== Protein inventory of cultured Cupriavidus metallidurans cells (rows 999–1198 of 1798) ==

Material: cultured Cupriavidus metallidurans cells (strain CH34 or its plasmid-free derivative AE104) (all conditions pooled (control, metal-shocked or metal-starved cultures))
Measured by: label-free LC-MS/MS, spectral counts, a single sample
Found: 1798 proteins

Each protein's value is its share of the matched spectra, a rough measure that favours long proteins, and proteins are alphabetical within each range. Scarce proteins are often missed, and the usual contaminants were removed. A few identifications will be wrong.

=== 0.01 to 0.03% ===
Gene	Name
aptA	Beta-alanine-pyruvate aminotransferase
arsC3	Arsenate reductase or related protein (Glutaredoxin family)
bcsZ	Glucanase
betA2	Choline dehydrogenase, a flavoprotein
bglX	Periplasmic beta-glucosidase
bolA	Regulator of penicillin binding proteins and beta lactamase transcription (Morphogene)
btuR	Corrinoid adenosyltransferase
cadA	Lead/cadmium-transporting ATPase (Cation efflux ATPase)
cbbR3	LysR-type transcriptional regulator
cbbZ2	Phosphoglycolate phosphatase
cheW	Chemotaxis protein CheW
cheY	Response regulator receiver domain protein
coaX	Type III pantothenate kinase
corC	Magnesium and cobalt efflux protein CorC
crtB	Phytoene synthase
darP	Dual-action ribosomal maturation protein DarP
dgt	Deoxyguanosinetriphosphate triphosphohydrolase-like protein
dkgB	2,5-diketo-D-gluconate reductase B
dnaE	DNA polymerase III subunit alpha
dnaG	DNA primase
dnaX	DNA polymerase III subunit gamma/tau
erpA	Putative iron-sulfur cluster insertion protein ErpA
fahA	fumarylacetoacetase
fliA	RNA polymerase sigma factor FliA
folB	dihydroneopterin aldolase
gadB	Glutamate decarboxylase
gatA3	Amidase
gcdH	glutaryl-CoA dehydrogenase (ETF)
gloB	Hydroxyacylglutathione hydrolase
gltL	Glutamate and aspartate transporter subunit ATP-binding component of ABC superfamily
gstN	Glutathione s-transferase protein
hfq	RNA-binding protein Hfq
hisG	ATP phosphoribosyltransferase
holA	DNA polymerase III subunit delta
hpnH	Hopanoid biosynthesis associated radical SAM protein
infA1	Translation initiation factor IF-1 1
kdpE	Two component transcriptional regulator, winged helix family
ldcA	L,D-carboxypeptidase A
lexA	LexA repressor
livK2	ABC-type transporter, periplasmic component: HAAT family
mfd	Transcription-repair-coupling factor
mmfR	Two component transcriptional regulator, winged helix family (Tn6048)
moaC	Cyclic pyranopterin monophosphate synthase
murB	UDP-N-acetylenolpyruvoylglucosamine reductase
nadD	Probable nicotinate-nucleotide adenylyltransferase
nagZ	Beta-hexosaminidase
nemA	N-ethylmaleimide reductase, FMN-linked
nhoA	Arylamine N-acetyltransferase
nrdJ	Vitamin B12-dependent ribonucleotide reductase
nrdR	Transcriptional repressor NrdR
nudJ	Phosphatase NudJ
ogt1	Methylated-DNA (Protein)-cysteine S-methyltransferase
orn	Oligoribonuclease
otsB	Trehalose 6-phosphate phosphatase
pal	Peptidoglycan-associated lipoprotein
petA	Ubiquinol-cytochrome c reductase iron-sulfur subunit
phcR	histidine kinase
pncB	Nicotinate phosphoribosyltransferase
pstS	Phosphate-binding protein PstS
ptb	Phosphate acetyltransferase (Phosphotransacetylase)
qor	Quinone oxidoreductase, NADPH-dependent
rhlE1	ATP-dependent RNA helicase RhlE
rhlE2	ATP-dependent RNA helicase
ribF	Riboflavin biosynthesis protein
rimM	Ribosome maturation factor RimM
rlmB	23S rRNA methyltransferase
rlmD	23S rRNA (uracil(1939)-C(5))-methyltransferase RlmD
rlmE	Ribosomal RNA large subunit methyltransferase E
Rmet_0016	CBS domain-containing protein
Rmet_0079	Uncharacterized protein
Rmet_0095	DUF1840 domain-containing protein
Rmet_0128	Ferric uptake regulator, Fur-family
Rmet_0138	Transcriptional regulator, LysR-family
Rmet_0168	PGDYG protein
Rmet_0294	GTPase
Rmet_0343	Transcriptional regulator
Rmet_0356	Glycoside hydrolase, family 15
Rmet_0358	MobA-like NTP transferase domain-containing protein
Rmet_0372	Import inner membrane translocase, subunit Tim44
Rmet_0413	Polymer-forming cytoskeletal protein
Rmet_0460	Pyridoxal-dependent decarboxylase
Rmet_0465	DNA-binding response regulator in two-component regulatory system with Rmet_0464
Rmet_0487	Zinc metalloprotease, peptidase family M48
Rmet_0525	tRNA threonylcarbamoyladenosine biosynthesis protein TsaE
Rmet_0702	Activator of Hsp90 ATPase homologue 1/2-like C-terminal domain-containing protein
Rmet_0743	Transcriptional regulator, LysR-family
Rmet_0808	Tautomerase
Rmet_0821	Phenazine biosynthesis PhzC/PhzF protein
Rmet_0830	Acyl-CoA transferase/carnitine dehydratase
Rmet_0867	GGDEF family protein
Rmet_0881	2-oxo-4-hydroxy-4-carboxy-5-ureidoimidazoline decarboxylase
Rmet_0946	Acyl dehydratase with a MaoC-like domain
Rmet_0979	Zinc-carboxypeptidase
Rmet_0987	Cytochrome c, class IC 1
Rmet_1021	Uncharacterized protein
Rmet_1031	Fe-S assembly protein IscX
Rmet_1074	Transmembrane protein
Rmet_1187	DUF1488 domain-containing protein
Rmet_1470	7-cyano-7-deazaguanine synthase
Rmet_1600	NAD(P)/FAD-dependent oxidoreductase
Rmet_1685	HlyD family secretion protein
Rmet_1696	DUF2950 domain-containing protein
Rmet_1778	Bleomycin resistance protein
Rmet_1825	Metallodependent hydrolase, TatD family
Rmet_1843	Ssterase/lipase
Rmet_1874	TRAP-type transporter, periplasmic component / DctP analogue
Rmet_1958	OsmC-like protein
Rmet_1968	Xcc1710-like domain-containing protein
Rmet_2067	Polysaccharide deacetylase
Rmet_2071	Probable Fe(2+)-trafficking protein
Rmet_2107	HTH cro/C1-type domain-containing protein
Rmet_2163	HTH cro/C1-type domain-containing protein
Rmet_2213	Cob(II)yrinic acid a,c-diamide reductase (BluB-like)
Rmet_2243	Uncharacterized protein
Rmet_2341	Bacterial HORMA domain-containing protein
Rmet_2434	7-methyl-GTP pyrophosphatase
Rmet_2509	Alanine--tRNA ligase
Rmet_2600	Regulatory protein, IclR family
Rmet_2618	2Fe-2S (Rieske)cluster-containing dioxygenase large terminal subunit
Rmet_2638	ATP-ase
Rmet_2692	Alpha-methylacyl-CoA racemase
Rmet_2766	DUF3305 domain-containing protein
Rmet_2776	GCN5-related N-acetyltransferase
Rmet_2830	Rad50/SbcC-type AAA domain-containing protein
Rmet_2832	Uncharacterized protein
Rmet_2910	GCN5-related N-acetyltransferase
Rmet_2966	Response regulator containing an atypical phosphorylation pocket
Rmet_3059	Esterase
Rmet_3061	UDP-N-acetylmuramate--alanine ligase
Rmet_3160	DUF2891 domain-containing protein
Rmet_3320	Short chain dehydrogenase/reductase
Rmet_3443	N-carbamoyl-L-amino-acid amidohydrolase
Rmet_3553	PNPLA domain-containing protein
Rmet_3605	Succinylglutamate desuccinylase/aspartoacylase-family protein
Rmet_3639	Transcriptional regulator, IclR family
Rmet_3674	2-nitropropane dioxygenase, NPD
Rmet_3827	DUF938 domain-containing protein
Rmet_3884	Transcriptional regulator
Rmet_3960	DUF2252 domain-containing protein
Rmet_3982	Short-chain dehydrogenase/reductase
Rmet_3989	BLUF domain-containing protein
Rmet_4003	Aspartate racemase
Rmet_4076	Short-chain dehydrogenase/reductase SDR
Rmet_4196	2-hydroxychromene-2-carboxylate isomerase
Rmet_4353	Transcriptional regulator, GntR family
Rmet_4387	Monooxygenase, FAD-binding:FAD dependent oxidoreductase:Tryptophan halogenase
Rmet_4679	YCII-related domain-containing protein
Rmet_4690	Esterase of the alpha-beta hydrolase superfamily, Patatin-like phospholipase domain protein
Rmet_4723	Transcriptional regulator, TetR family
Rmet_4753	Uncharacterized protein
Rmet_4782	Aldo/keto reductase, oxydireductase
Rmet_4840	ABC transporter, periplasmic binding component involved in Fe3+ transport
Rmet_4949	Acyl-CoA synthetase
Rmet_5093	N-acyl-D-amino-acid deacylase
Rmet_5103	Deaminase-reductase (RibD domain)
Rmet_5158	Acyl-CoA ligase putative o-succinylbenzoate-CoA ligase
Rmet_5267	Alpha/beta hydrolase putative prolyl aminopeptidase
Rmet_5311	Isochorismatase hydrolase
Rmet_5313	Amidohydrolase 3 domain-containing protein
Rmet_5347	Cytochrome C
Rmet_5392	Two component transcriptional regulator, winged helix family ygiX
Rmet_5532	Transcriptional regulator, GntR-family (HTH)
Rmet_5562	Histone-like nucleoid-structuring protein H-NS
Rmet_5571	Transcriptional regulator, LysR family
Rmet_5593	Transcriptional regulator, TetR family
Rmet_5623	Peptidyl-prolyl cis-trans isomerase
Rmet_5768	AMP-dependent synthetase and ligase putative o-succinylbenzoate-CoA ligase
Rmet_5830	DUF1653 domain-containing protein
Rmet_5918	Transcriptional regulator, IclR family
rnhA	Ribonuclease H
rpmA	Large ribosomal subunit protein bL27
rpoN	RNA polymerase sigma-54 factor
rpoZ	DNA-directed RNA polymerase subunit omega
rsgA	Small ribosomal subunit biogenesis GTPase RsgA
rsuA	Pseudouridine synthase
ruvB	Holliday junction branch migration complex subunit RuvB
slyA	Transcriptional regulator, MarR family, involved in virulence
sorA	Sulfite:cytochrome c oxidoreductase subunit A
sspB	ClpXP protease specificity-enhancing factor
tctC	Periplasmic tricarboxylate binding receptor (TctC)
thiG	Thiazole synthase
thiO	D-amino-acid oxidase
tldD	Peptidase
ttuC	D-malate dehydrogenase (decarboxylating)
ubiE	Ubiquinone/menaquinone biosynthesis C-methyltransferase UbiE
ung	Uracil-DNA glycosylase
ureE	Urease accessory protein UreE
ureG	Urease accessory protein UreG
uspA11	UspA, universal stress protein (Tn6050)
uspA3	Universal stress protein, UspA family
uspA6	Universal stress protein, UspA family
uup	ATP-binding protein Uup
xdhB	Xanthine dehydrogenase, subunit B
ybgC	Acyl-CoA thioesterase
ycgR	Flagellar brake protein YcgR
yciA	Thioesterase Protein
yggV	dITP/XTP pyrophosphatase
yidJ	Sulfatase
yqjG	S-transferase
zwf	Glucose-6-phosphate 1-dehydrogenase